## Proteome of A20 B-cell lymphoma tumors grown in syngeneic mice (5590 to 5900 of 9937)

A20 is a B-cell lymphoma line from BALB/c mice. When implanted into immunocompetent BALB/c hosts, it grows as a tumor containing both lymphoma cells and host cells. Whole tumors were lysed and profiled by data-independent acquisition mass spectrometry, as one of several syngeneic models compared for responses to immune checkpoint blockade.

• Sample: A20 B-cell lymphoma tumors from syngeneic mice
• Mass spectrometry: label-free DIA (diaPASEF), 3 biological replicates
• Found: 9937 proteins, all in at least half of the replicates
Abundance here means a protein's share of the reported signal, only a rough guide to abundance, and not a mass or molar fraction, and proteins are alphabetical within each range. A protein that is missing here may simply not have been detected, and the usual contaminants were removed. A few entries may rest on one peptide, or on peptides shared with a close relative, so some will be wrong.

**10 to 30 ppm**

| Symbol | Protein id |
| --- | --- |
| Aar2 | Q9D2V5 |
| Ap4m1 | Q9JKC7 |
| Ap5m1 | Q8BJ63 |
| Arid3a | Q62431 |
| Armc5 | Q5EBP3 |
| Atp6v0d2 | Q80SY3 |
| Cdyl2 | Q9D5D8 |
| Elane | Q3UP87 |
| Galnt7 | Q80VA0 |
| Gcc2 | Q8CHG3 |
| Itga2b | Q9QUM0 |
| Llph | Q9D945 |
| Map7d1 | A2AJI0 |
| Mapk8 | Q91Y86 |
| Mdm2 | P23804 |
| Med7 | Q9CZB6 |
| Mrfap1 | Q9CQL7 |
| Nopchap1 | Q9CX66 |
| Nprl3 | Q8VIJ8 |
| Prkag2 | Q91WG5 |
| Prmt9 | Q3U3W5 |
| Ptprf | A2A8L5 |
| Rbck1 | Q9WUB0 |
| Rbks | Q8R1Q9 |
| Renbp | P82343 |
| Sco1 | Q5SUC9 |
| Sirpa | P97797 |
| Slx1b | Q8BX32 |
| Smarcad1 | Q04692 |
| Tbp | P29037 |
| Tceanc | Q3US16 |
| Tfeb | Q9R210 |
| Tox4 | Q8BU11 |
| Trip10 | Q8CJ53 |
| Tsnax | Q9QZE7 |
| Xrcc4 | Q924T3 |
| Ypel5 | P62700 |
| Zbed3 | Q9D0L1 |

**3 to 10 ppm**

| Gene | Accession |
| --- | --- |
| Aagab | Q8R2R3 |
| Aamdc | Q8R0P4 |
| Abca1 | P41233 |
| Abcb11 | Q9QY30 |
| Abcc3 | B2RX12 |
| Abcd4 | O89016 |
| Abhd5 | Q9DBL9 |
| Adgre1 | Q61549 |
| Afg2b | A0A7N9VSG0 |
| Aldh1l1 | Q8R0Y6 |
| Anapc16 | Q9CPV2 |
| Ank3 | G5E8K5 |
| Ap4b1 | Q9WV76 |
| Ap5z1 | Q3U829 |
| Arb2a | Q3TNH5 |
| Arhgef12 | Q8R4H2 |
| Ark2n | Q8BH50 |
| Arrdc1 | Q99KN1 |
| Asap1 | Q9QWY8 |
| Atad5 | Q4QY64 |
| Atr | Q9JKK8 |
| Atrn | Q9WU60 |
| B9d1 | Q9R1S0 |
| Bag4 | Q8CI61 |
| Bag5 | Q8CI32 |
| Banp | Q8VBU8 |
| Baz2b | A2AUY4 |
| Bbln | P58686 |
| Bltp2 | Q5SYL3 |
| Bmpr1a | P36895 |
| Brca1 | P48754 |
| Brcc3dc | Q7M757 |
| Brf1 | Q8CFK2 |
| Brpf3 | B2KF05 |
| C1ra | Q8CG16 |
| C8a | Q8K182 |
| Ca6 | P18761 |
| Camlg | P49070 |
| Casz1 | Q9CWL2 |
| Ccdc171 | E9Q1U1 |
| Cd300a | Q6SJQ0 |
| Cdan1 | Q8CC12 |
| Cdk8 | Q8R3L8 |
| Cenpb | P27790 |
| Cenpp | Q9CZ92 |
| Cfap418 | Q3UJP5 |
| Cgnl1 | Q6AW69 |
| Chic2 | Q9D9G3 |
| Chmp2b | Q8BJF9 |
| Cirop | A0A286YEC0 |
| Clk2 | O35491 |
| Clspn | Q80YR7 |
| Colec12 | Q8K4Q8 |
| Cpxm1 | Q9Z100 |
| Creld1 | Q91XD7 |
| Cxcr5 | Q04683 |
| Cyb561a3 | Q6P1H1 |
| Cyb561d2 | Q9WUE3 |
| Daxx | O35613 |
| Depdc5 | P61460 |
| Dgka | O88673 |
| Dis3l | Q8C0S1 |
| Dmac1 | Q9CQ00 |
| Dnajc16 | Q80TN4 |
| Dok1 | P97465 |
| Dram2 | Q9CR48 |
| Dusp22 | Q99N11 |
| Eaf1 | Q9D4C5 |
| Ears2 | Q9CXJ1 |
| Eif5a2 | Q8BGY2 |
| Epb41l5 | Q8BGS1 |
| Epn2 | Q8CHU3 |
| Espl1 | P60330 |
| Etfbkmt | Q80ZM3 |
| Exoc5 | Q3TPX4 |
| Fam185a | Q7TPD2 |
| Fam234a | Q8C0Z1 |
| Fam32a | Q9CR80 |
| Fanca | Q9JL70 |
| Fig4 | Q91WF7 |
| Firrm | Q3TQQ9 |
| Fli1 | P26323 |
| Gatc | Q8CBY0 |
| Gdpd1 | Q9CRY7 |
| Ggt5 | Q9Z2A9 |
| Glce | Q9EPS3 |
| Gorasp1 | Q91X51 |
| Gps2 | Q921N8 |
| Gramd2b | Q6PEM6 |
| Gtpbp3 | Q923K4 |
| Hck | P08103 |
| Hdhd3 | Q9CYW4 |
| Hjurp | Q6PG16 |
| Hmcn1 | D3YXG0 |
| Hsd11b1 | P50172 |
| Hspa12b | Q9CZJ2 |
| Icoslg | Q9JHJ8 |
| Ifi205a | Q8CGE8 |
| Ifngr1 | P15261 |
| Ing4 | Q8C0D7 |
| Inpp5f | Q8CDA1 |
| Irf1 | P15314 |
| Itga2 | Q62469 |
| Itgb5 | O70309 |
| Itih5 | Q8BJD1 |
| Jak3 | Q62137 |
| Jmy | Q9QXM1 |
| Josd2 | Q9CR30 |
| Jpt2 | Q6PGH2 |
| Katnb1 | Q8BG40 |
| Kcnn4 | O89109 |
| Kifbp | Q6ZPU9 |
| Knl1 | Q66JQ7 |
| Ldlr | P35951 |
| Leprot | O89013 |
| Lgalsl | Q8VED9 |
| Limd2 | Q8BGB5 |
| Lin9 | Q8C735 |
| Llgl1 | Q80Y17 |
| Lrrc45 | Q8CIM1 |
| Lrrc8a | Q80WG5 |
| Ltc4s | Q60860 |
| Madd | Q80U28 |
| Man2c1 | Q91W89 |
| Map3k2 | Q61083 |
| Map3k20 | Q9ESL4 |
| Marf1 | Q8BJ34 |
| Mcm10 | Q0VBD2 |
| Me1 | P06801 |
| Med15 | Q924H2 |
| Med8 | Q9D7W5 |
| Med9 | Q8VCS6 |
| Mettl9 | Q9EPL4 |
| Mib1 | Q80SY4 |
| Mindy3 | Q9CV28 |
| Mis18a | Q9CZJ6 |
| Mprip | P97434 |
| Msx1 | P13297 |
| Mtcl2 | E1U8D0 |
| Mtmr1 | Q9Z2C4 |
| Myl9 | Q9CQ19 |
| Nbeal2 | Q6ZQA0 |
| Nde1 | Q9CZA6 |
| Nfam1 | Q8R4V1 |
| Nfatc3 | P97305 |
| Nfix | P70257 |
| Nudt4 | Q8R2U6 |
| Orm2 | P07361 |
| Osbp2 | Q5QNQ6 |
| P06330 | P06330 |
| P3h2 | Q8CG71 |
| Pag1 | Q3U1F9 |
| Pank2 | Q7M753 |
| Parp10 | Q8CIE4 |
| Pbx2 | O35984 |
| Pdf | S4R2K0 |
| Pdgfrb | P05622 |
| Pdk4 | O70571 |
| Pdzd7 | E9Q9W7 |
| Phkb | Q7TSH2 |
| Phxr5 | P08399 |
| Plxna4 | Q80UG2 |
| Pole4 | Q9CQ36 |
| Polr3d | Q91WD1 |
| Polr3h | Q9D2C6 |
| Ppfia3 | P60469 |
| Ppfibp1 | Q8C8U0 |
| Ppp1r12c | Q3UMT1 |
| Prdm10 | Q3UTQ7 |
| Prkaa2 | Q8BRK8 |
| Prkx | Q922R0 |
| Prr11 | Q8BHE0 |
| Prtn3 | Q61096 |
| Psd4 | Q8BLR5 |
| Ptprj | Q64455 |
| R3hcc1 | Q8BSI6 |
| Rad17 | Q6NXW6 |
| Rai1 | Q61818 |
| Rap1gap2 | Q5SVL6 |
| Rap2b | P61226 |
| Rasip1 | Q3U0S6 |
| Rassf5 | Q5EBH1 |
| Rcbtb1 | Q6NXM2 |
| Rgp1 | Q8BHT7 |
| Rictor | Q6QI06 |
| Rnf25 | Q9QZR0 |
| Rnf31 | Q924T7 |
| RO60 | O08848 |
| Rrn3 | B2RS91 |
| Rspry1 | Q8BVR6 |
| Rttn | Q8R4Y8 |
| Runx1 | Q03347 |
| Saysd1 | Q8K190 |
| Scd4 | Q6T707 |
| Sclt1 | G5E861 |
| Scyl3 | Q9DBQ7 |
| Sdhaf4 | Q8BTE0 |
| Selenow | P63300 |
| Serpinf1 | P97298 |
| Sgo1 | Q9CXH7 |
| Sin3b | Q62141 |
| Sirt6 | P59941 |
| Slc19a1 | P41438 |
| Slc25a30 | Q9CR58 |
| Slc52a2 | Q9D8F3 |
| Slc5a6 | Q5U4D8 |
| Slfn1 | Q9Z0I7 |
| Snrk | Q8VDU5 |
| Snx13 | Q6PHS6 |
| Sord | Q64442 |
| Sp4 | Q62445 |
| Spart | Q8R1X6 |
| Srebf2 | Q3U1N2 |
| Stard3 | Q61542 |
| Stx16 | Q8BVI5 |
| Suox | Q8R086 |
| Syne1 | Q6ZWR6 |
| Tatdn1 | Q6P8M1 |
| Tbc1d23 | Q8K0F1 |
| Tcf4 | Q60722 |
| Tdrd3 | Q91W18 |
| Tex2 | Q6ZPJ0 |
| Tfdp1 | Q08639 |
| Tfpt | Q3U1J1 |
| Tlk2 | O55047 |
| Tm4sf1 | Q64302 |
| Tmem104 | Q3TB48 |
| Tmem106a | Q8VC04 |
| Tmem120a | Q8C1E7 |
| Tmem128 | Q9CZB9 |
| Tmem186 | Q9CR76 |
| TMEM229B | Q8BFQ2 |
| Tmem256 | Q5F285 |
| Tmem86a | Q9D8N3 |
| Tpcn2 | Q8BWC0 |
| Traf6 | P70196 |
| Trim11 | Q99PQ2 |
| Trim65 | Q8BFW4 |
| Trub1 | Q8C0D0 |
| Tsc2 | Q61037 |
| Tsen15 | Q8R3W5 |
| Tspan14 | Q8QZY6 |
| Ttc7b | E9Q6P5 |
| Tubb3 | Q9ERD7 |
| Tubgcp6 | G5E8P0 |
| Twnk | Q8CIW5 |
| Ubap2 | Q91VX2 |
| Uckl1 | Q91YL3 |
| Unc119 | Q9Z2R6 |
| Uqcc4 | Q6RUT7 |
| Usp30 | Q3UN04 |
| Usp46 | P62069 |
| Vamp5 | Q9Z2P8 |
| Vav2 | Q60992 |
| Vezt | Q3ZK22 |
| Vti1a | O89116 |
| Washc3 | Q9CR27 |
| Wdr37 | Q8CBE3 |
| Yif1a | Q91XB7 |
| Zbed6 | D2EAC2 |
| Zdhhc3 | Q8R173 |
| Zfp292 | Q9Z2U2 |
| Zfp91 | Q62511 |
| Zfx | P17012 |
| Zfyve1 | Q810J8 |
| Zhx1 | P70121 |
| Znf143 | O70230 |
| Znf280d | Q68FE8 |
| Znf346 | Q9R0B7 |
| Znf462 | B1AWL2 |
| Znf507 | Q6ZPY5 |
| Znf787 | Q8BIF9 |
| Zyg11b | Q3UFS0 |